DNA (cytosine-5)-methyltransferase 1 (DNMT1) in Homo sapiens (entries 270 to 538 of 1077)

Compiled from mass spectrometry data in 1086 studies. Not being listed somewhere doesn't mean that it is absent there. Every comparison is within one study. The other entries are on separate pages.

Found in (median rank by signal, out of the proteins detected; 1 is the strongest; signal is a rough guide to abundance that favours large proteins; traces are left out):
CD34+ bone marrow cells — rank 990 of 4100 (1 study)
U2OS cells — rank 1100 of 5000 (19 studies, middle half 700 to 1500)
medulloblastoma tumor — rank 1400 of 8300 (1 study)
SUP-T1 cells — rank 810 of 2700 (2 studies, 380 to 1200)
peripheral blood AML blasts — rank 1200 of 5500 (1 study)
MCF-7 cells — rank 1000 of 4400 (32 studies, middle half 780 to 1700)
peripheral blood leukemia cells — rank 1200 of 5600 (3 studies, 1200 to 1500)
AMO-1 cells — rank 990 of 3900 (2 studies, 480 to 1500)
PSN1 cells — rank 1500 of 8900 (1 study)
Calu-3 cells (Homo sapiens with Severe acute respiratory syndrome coronavirus 2) — rank 1400 of 7400 (3 studies, 1100 to 2800)
HEK293A cells — rank 1100 of 4400 (1 study)
MOLM-13 cells — rank 1100 of 4800 (4 studies, 530 to 1500)
HEK293T cells (Homo sapiens with Severe acute respiratory syndrome coronavirus 2) — rank 1200 of 5200 (1 study)
melanoma — rank 1400 of 7400 (2 studies, 680 to 2100)
SH-SY5Y cells — rank 1400 of 7300 (14 studies, middle half 880 to 2000)
SK-MEL-28 cells — rank 1400 of 7000 (2 studies, 890 to 1800)
hematopoietic stem cells — rank 960 of 3500 (1 study)
induced regulatory T cells — rank 980 of 3500 (1 study)
H1299 cells — rank 1400 of 7300 (3 studies, 1200 to 2900)
BE(2)-C cells — rank 1200 of 5400 (2 studies, 1000 to 1400)
AML blasts — rank 1300 of 5800 (2 studies, 700 to 1800)
HT-29 cells — rank 1400 of 7100 (6 studies, 180 to 2400)
PNT1A cells — rank 1200 of 5300 (1 study)
bone marrow mesenchymal stem cells — rank 1300 of 5500 (2 studies, 600 to 1900)
LX-2 cells — rank 1400 of 7300 (2 studies, 1400 to 1500)
PEO1 cells — rank 1300 of 6300 (1 study)
NCI-H2030 cells — rank 1400 of 6500 (2 studies, 1100 to 1700)
A549-ACE2 cells (Homo sapiens with Severe acute respiratory syndrome-related coronavirus) — rank 1300 of 5700 (1 study)
Huh7 cells (Homo sapiens with Severe acute respiratory syndrome coronavirus 2) — rank 1300 of 5900 (2 studies, 710 to 1900)
pelvis bone marrow — rank 1300 of 5500 (1 study)
peripheral blood mononuclear cells — rank 1400 of 6300 (3 studies, 1300 to 3700)
HSC-6 cells — rank 980 of 3200 (1 study)
Caki-1 cells — rank 1000 of 3400 (1 study)
H4 cells — rank 1200 of 5100 (1 study)
induced neurons — rank 1400 of 6700 (4 studies, 1100 to 1600)
DLD-1 cells — rank 1100 of 4200 (8 studies, middle half 950 to 1600)
A375R cells — rank 1300 of 5600 (1 study)
testis — rank 1300 of 5700 (1 study)
A2780 cells — rank 1500 of 7300 (3 studies, 1300 to 3200)
OV231 cells — rank 1500 of 7200 (1 study)
placenta — rank 710 of 1600 (1 study)
HFFF-TERT fibroblasts (Homo sapiens with human cytomegalovirus) — rank 1400 of 5800 (1 study)
ES-2 cells — rank 1300 of 4800 (1 study)
AsPC-1 cells — rank 1300 of 5300 (2 studies, 1100 to 1600)
Flp-In 293 cells — rank 1600 of 7700 (1 study)
JHOC-5 cells — rank 1500 of 6900 (2 studies, 1100 to 1900)
epithelial cells — rank 980 of 2900 (1 study)
WPMY-1 cells — rank 1000 of 3100 (1 study)
H9 embryonic stem cells — rank 1200 of 4600 (1 study)
articular chondrocytes — rank 1600 of 7200 (1 study)
THP-1 macrophages — rank 1300 of 5200 (8 studies, middle half 1000 to 2000)
ventricular zone — rank 940 of 2600 (1 study)
OVCAR-3 cells — rank 1700 of 8700 (2 studies, 1600 to 1800)
HD-MB03 cells — rank 1200 of 4300 (2 studies, 970 to 1500)
SCC-25 cells — rank 1100 of 3300 (1 study)
colon organoids — rank 1400 of 5400 (2 studies, 660 to 2100)
iPSC-derived microglia — rank 1500 of 6700 (2 studies, 640 to 2400)
OVSAHO cells — rank 1300 of 5000 (1 study)
iPSC-derived astrocytes (Homo sapiens with JC polyomavirus) — rank 1600 of 7600 (1 study)
neural stem cells — rank 1700 of 8400 (2 studies, 1700 to 1800)
SUIT-2.028 cells — rank 790 of 1700 (1 study)
SU-DIPGXIII cells — rank 970 of 2600 (1 study)
H460 cells — rank 1300 of 4800 (2 studies, 1100 to 1600)
SQ20B cells — rank 1100 of 3200 (1 study)
92-1 cells — rank 1000 of 2900 (1 study)
MelJuSo cells — rank 1400 of 5000 (2 studies, 730 to 2000)
IGROV1 cells — rank 1400 of 5200 (1 study)
Huh1 cells — rank 1500 of 5900 (2 studies, 700 to 2300)
Panc-1 cells — rank 1500 of 6200 (6 studies, 530 to 2100)
MEG-01 cells — rank 1600 of 7300 (2 studies, 1200 to 2100)
22Rv1 cells — rank 1400 of 5100 (8 studies, middle half 1300 to 1700)
MNT-1 cells — rank 1500 of 5800 (2 studies, 660 to 2300)
SiHa cells (Homo sapiens with Human papillomavirus type 16) — rank 1200 of 3900 (1 study)
podocytes — rank 1100 of 2900 (1 study)
iPSC-derived myoblasts — rank 1500 of 5700 (1 study)
medulloblastoma — rank 1700 of 7700 (2 studies, 1400 to 2100)
DU145 cells — rank 1600 of 6200 (2 studies, 740 to 2400)
ECRF24 cells — rank 1100 of 3300 (1 study)
PC-3 cells — rank 1500 of 5800 (8 studies, middle half 890 to 1800)
RPTEC/TERT1 cells — rank 1200 of 3300 (2 studies, 900 to 1400)
2102Ep cells — rank 1100 of 3200 (1 study)
HPNE cells — rank 1400 of 4900 (1 study)
BxPC-3 cells — rank 1200 of 3400 (2 studies)
germinal vesicle oocytes — rank 1600 of 6000 (1 study)
trophoblast stem cells — rank 1500 of 5200 (2 studies, 1300 to 1700)
A549 cells (Homo sapiens with Severe acute respiratory syndrome coronavirus 2) — rank 1300 of 4100 (4 studies, 1200 to 2200)
colorectal cancer organoids — rank 1700 of 6300 (2 studies, 490 to 2800)
mesangial cells — rank 1700 of 6800 (1 study)
LP-1 cells — rank 1900 of 8100 (1 study)
NCI-H1650 cells — rank 1200 of 3300 (1 study)
SK-OV-3 cells — rank 1500 of 4800 (3 studies, 680 to 1800)
Huh7 cells — rank 1800 of 7300 (10 studies, middle half 1000 to 1900)
hCMEC/D3 cells — rank 1600 of 5500 (2 studies, 1500 to 1700)
N/TERT keratinocytes — rank 1500 of 4700 (1 study)
OPM-2 cells — rank 1900 of 8100 (1 study)
H1975 cells — rank 1200 of 3000 (1 study)
Capan-2 cells — rank 1500 of 4900 (1 study)
LUHMES cells — rank 1500 of 4700 (2 studies, 1200 to 1800)
CD4+ CAR-T cells — rank 1500 of 5100 (1 study)
N/TERT-1 keratinocytes — rank 1800 of 6900 (1 study)
ACHN cells — rank 1300 of 3400 (1 study)
SW480 and SW620 cells — rank 1300 of 3700 (1 study)
HFF-1 cells (Homo sapiens with Monkeypox virus) — rank 1200 of 3000 (1 study)
A-498 cells — rank 1600 of 5300 (2 studies, 1300 to 1800)
RPE1 cells — rank 1300 of 3800 (4 studies, 570 to 1900)
neutrophils — rank 1200 of 3000 (2 studies, 650 to 1700)
glioblastoma stem cells — rank 1300 of 3400 (1 study)
JSQ-3 cells — rank 1200 of 3300 (1 study)
Calu-3 cells — rank 1900 of 7400 (2 studies, 990 to 2800)
786-O cells — rank 1000 of 2200 (1 study)
endometrial organoids — rank 710 of 1100 (1 study)
AML cells — rank 1700 of 5800 (4 studies, 140 to 4600)
neuroepithelial stem cells — rank 1300 of 3200 (1 study)
naive pluripotent stem cells — rank 1500 of 4300 (1 study)
pancreatic cancer cells — rank 1800 of 6300 (3 studies, 920 to 1900)
thymus — rank 1200 of 3100 (1 study)
colon cancer cells — rank 1800 of 6100 (1 study)
vertebra — rank 1700 of 5700 (1 study)
oocytes — rank 990 of 1900 (1 study)
lentoid bodies — rank 2100 of 8700 (1 study)
CaOV3 cells — rank 1600 of 5000 (1 study)
chorionic villi — rank 890 of 1500 (1 study)
urothelial tumoroids — rank 1400 of 3800 (1 study)
EBC-1 cells — rank 1900 of 7100 (1 study)
NBL-S cells — rank 1400 of 3900 (1 study)
brain organoids (Homo sapiens with Oropouche virus) — rank 1700 of 5200 (1 study)
breast cell lines — rank 1100 of 2300 (1 study)
astrocytes — rank 1500 of 4000 (2 studies, 490 to 2400)
SK-N-SH cells (Homo sapiens with Severe acute respiratory syndrome coronavirus 2) — rank 1600 of 4600 (1 study)
HFFF2 cells — rank 1900 of 6700 (1 study)
skin fibroblasts — rank 1500 of 4300 (6 studies, 810 to 2900)
KM12C cells — rank 1900 of 6800 (1 study)
naive T cells — rank 1700 of 5400 (1 study)
hepatic stellate cells — rank 1900 of 6400 (1 study)
dermal microvascular endothelial cells — rank 1900 of 6700 (2 studies, 1500 to 2300)
embryo — rank 800 of 1200 (1 study)
SCC61 cells — rank 1300 of 3300 (1 study)
NLF cells — rank 1400 of 3600 (1 study)
pluripotent stem cells — rank 1800 of 5600 (1 study)
KM12SM cells — rank 1900 of 6700 (1 study)
HepG2 cells — rank 1900 of 6700 (17 studies, middle half 1400 to 2700)
Expi293F cells — rank 1400 of 3400 (1 study)
lung — rank 2200 of 8800 (3 studies, 2200 to 4500)
brainstem organoids — rank 1300 of 3000 (1 study)
pelvis — rank 1800 of 5400 (1 study)
bone marrow stromal stem cells — rank 1500 of 3700 (1 study)
Huh7 xenograft tumor (Homo sapiens with Mus musculus) — rank 1600 of 4400 (1 study)
H441 cells — rank 2100 of 7600 (3 studies, 1800 to 2400)
MRC-5 cells — rank 1700 of 4700 (2 studies, 990 to 2400)
ARPE-19 cells — rank 2000 of 6600 (2 studies, 1400 to 2600)
iPSC-derived neurons — rank 2000 of 6800 (6 studies, 700 to 3500)
trophectoderm-like cells — rank 2300 of 8600 (1 study)
trophectoderm stem cells — rank 1400 of 3000 (1 study)
iPSC-derived podocytes — rank 1400 of 3400 (1 study)
MCF10A cells — rank 1900 of 5600 (9 studies, middle half 1300 to 3200)
NCH82 cells — rank 1300 of 2600 (1 study)
HPAF-II cells — rank 1500 of 3400 (2 studies, 1200 to 1700)
HFF-1 cells — rank 1700 of 4700 (4 studies, 950 to 3300)
pluripotent stem cell-derived neurons — rank 1600 of 4100 (1 study)
iPSC-derived cardiomyocyte differentiation culture — rank 1700 of 4400 (1 study)
VL-17A cells — rank 2000 of 6100 (1 study)
H1792 cells — rank 1400 of 2900 (1 study)
breast — rank 2100 of 6600 (2 studies, 1200 to 3000)
kidney tubular epithelial cells — rank 2500 of 9200 (1 study)
NIH:OVCAR-3 cells — rank 1800 of 4900 (1 study)
choroid plexus organoids — rank 2000 of 6300 (1 study)
skull — rank 1700 of 4200 (2 studies, 1600 to 1700)
pericytes (Homo sapiens with Human immunodeficiency virus 1 with Severe acute respiratory syndrome coronavirus 2) — rank 2100 of 6500 (1 study)
interventricular septum — rank 1900 of 5400 (1 study)
HCT-15 cells — rank 2000 of 5900 (2 studies, 840 to 3200)
OKF6/TERT1 cells — rank 1700 of 4100 (1 study)
LN-18 cells — rank 1200 of 2300 (1 study)
ovarian tumor — rank 2200 of 7300 (3 studies, 2100 to 3900)
SUIT-2 cells — rank 1300 of 2500 (1 study)
enteroids — rank 2100 of 6300 (1 study)
H1688 cells — rank 1200 of 2200 (1 study)
skeletal muscle — rank 1900 of 5100 (1 study)
glioblastoma cells — rank 2200 of 6800 (4 studies, 150 to 3500)
bone marrow mesenchymal stromal cells — rank 2000 of 5800 (1 study)
midbrain organoids — rank 2100 of 6300 (1 study)
brain microvascular endothelial cells — rank 1900 of 4900 (5 studies, 1300 to 2400)
HMC3 cells — rank 2400 of 8100 (2 studies, 1900 to 2900)
astrocytes (Homo sapiens with Human immunodeficiency virus 1 with Severe acute respiratory syndrome coronavirus 2) — rank 2000 of 5600 (1 study)
memory T cells — rank 2000 of 5500 (1 study)
pleura — rank 2000 of 5500 (1 study)
iPSC-derived cardiomyocytes — rank 2100 of 6200 (5 studies, 1000 to 3700)
LNCaP cells — rank 2100 of 6100 (6 studies, 810 to 2700)
low-grade serous ovarian carcinoma cell lines — rank 2000 of 5500 (1 study)
Huh-7 Lunet cells — rank 1400 of 2700 (1 study)
head and neck squamous cell carcinoma tumor — rank 2600 of 9200 (1 study)
MKN cells — rank 1300 of 2200 (1 study)
IMR-90 cells — rank 2400 of 7500 (1 study)
cerebral organoids — rank 2100 of 6100 (7 studies, 1400 to 3100)
monocyte-derived macrophages — rank 2100 of 5700 (5 studies, 1100 to 4400)
pericytes — rank 2200 of 6500 (1 study)
SW48 cells — rank 1600 of 3400 (1 study)
intrahepatic cholangiocarcinoma cell lines — rank 1400 of 2700 (1 study)
mobilized peripheral blood CD34+ cells — rank 2500 of 8300 (1 study)
bone marrow — rank 1700 of 3800 (2 studies, 930 to 2500)
LN-229 cells — rank 1500 of 2900 (1 study)
breast tumor — rank 1900 of 4600 (5 studies, 1300 to 2600)
pericytes (Homo sapiens with Severe acute respiratory syndrome coronavirus 2) — rank 2300 of 6500 (1 study)
MRC-5 cells (Homo sapiens with Simian adenovirus Y25 with Severe acute respiratory syndrome coronavirus 2) — rank 2200 of 5900 (1 study)
urothelial tumor cells — rank 1700 of 3700 (1 study)
dermal lymphatic endothelial cells — rank 1900 of 4600 (1 study)
EGI-1 cells — rank 2200 of 5800 (1 study)
SK-N-BE(2)-C cells — rank 2000 of 4700 (1 study)
leukemic stem/progenitor cells — rank 2600 of 7800 (1 study)
thyroid gland — rank 1900 of 4000 (1 study)
UMRC-2 cells — rank 1400 of 2400 (1 study)
tumor — rank 2300 of 6200 (1 study)
Caki-2 cells — rank 1700 of 3300 (1 study)
triple-negative breast cancer cells — rank 1400 of 2300 (1 study)
astrocytes (Homo sapiens with Severe acute respiratory syndrome coronavirus 2) — rank 2200 of 5600 (1 study)
LNCaP-abl cells — rank 1300 of 1900 (1 study)
skull bone marrow — rank 2000 of 4300 (1 study)
OMM2.5 cells — rank 1700 of 3400 (1 study)
umbilical vein endothelial cells — rank 2200 of 5600 (4 studies, 1600 to 4000)
macrophages — rank 1800 of 3600 (2 studies, 1600 to 2100)
heart left ventricle — rank 1900 of 4000 (2 studies, 1200 to 2600)
retinal pigment epithelium — rank 2600 of 7100 (1 study)
SNU-387 cells — rank 2400 of 6300 (2 studies, 2300 to 2600)
double-positive cells — rank 2300 of 5800 (1 study)
brain endothelial cells — rank 2800 of 8500 (1 study)
keratinocytes — rank 2000 of 4300 (3 studies, 1600 to 3300)
NUGC cells — rank 1500 of 2200 (1 study)
neurons — rank 2300 of 5800 (1 study)
HUVEC — rank 2500 of 6500 (5 studies, 2300 to 3600)
telencephalic organoids — rank 2400 of 5900 (1 study)
endothelial colony forming cells — rank 2900 of 8300 (1 study)
PANC-1 and stellate cell co-culture — rank 1500 of 2200 (1 study)
CuFi-5 cells — rank 1900 of 3700 (1 study)
pancreatic stellate cells — rank 2100 of 4200 (1 study)
iPSC-derived midbrain progenitor cells — rank 2600 of 6700 (1 study)
CHLA-266 cells — rank 1700 of 2700 (1 study)
pancreatic cancer cell lines — rank 1900 of 3500 (1 study)
HPDE cells — rank 1600 of 2500 (1 study)
CD8+ T cell clones — rank 1700 of 2800 (1 study)
cortical organoids — rank 2400 of 5500 (2 studies, 2200 to 2700)
MDA-MB-415 cells — rank 2100 of 4000 (1 study)
iPSC-derived macrophages — rank 2800 of 7200 (2 studies, 2400 to 3300)
SK-HEP-1 cells — rank 2000 of 3600 (1 study)
NCI-H838 cells — rank 1900 of 3100 (1 study)
cortical plate — rank 1700 of 2600 (1 study)
iPSC-derived cortical neurons — rank 2500 of 5500 (2 studies, 2300 to 2700)
aortic endothelial cells — rank 3100 of 8600 (1 study)
pancreas — rank 2700 of 6300 (2 studies, 1100 to 4300)
soleus muscle — rank 2600 of 5800 (1 study)
oral squamous cell carcinoma — rank 2300 of 4600 (1 study)
KGN cells — rank 2100 of 3800 (2 studies, 2100 to 2200)
DKFZ-BT40 cells — rank 2600 of 5600 (1 study)
granulosa cells — rank 2600 of 5700 (1 study)
placenta barrier model — rank 2900 of 7000 (1 study)
tonsil — rank 2500 of 5000 (1 study)
cholangiocytes — rank 3100 of 7500 (1 study)
colorectal tumor — rank 2800 of 6100 (3 studies, 2700 to 3100)
meibomian gland carcinoma cells — rank 2200 of 3800 (1 study)
prostate cancer organoids — rank 3100 of 7100 (1 study)
esophagus — rank 2800 of 5900 (2 studies, 1800 to 3800)
H4 neuroglioma cells — rank 2200 of 3500 (1 study)
teratoma — rank 2100 of 3400 (1 study)
patient-derived tumoroids — rank 3000 of 6600 (1 study)
valve interstitial cells — rank 3200 of 7600 (1 study)
jejunal enteroids — rank 3000 of 6700 (1 study)
metastatic pancreatic ductal adenocarcinoma tumor — rank 3100 of 7000 (1 study)
dental pulp stem cells — rank 2500 of 4400 (1 study)
olfactory neuroepithelial cells — rank 2000 of 2900 (1 study)
VCaP cells — rank 3000 of 6300 (2 studies, 2900 to 3200)
UPMD2 cells — rank 2200 of 3200 (1 study)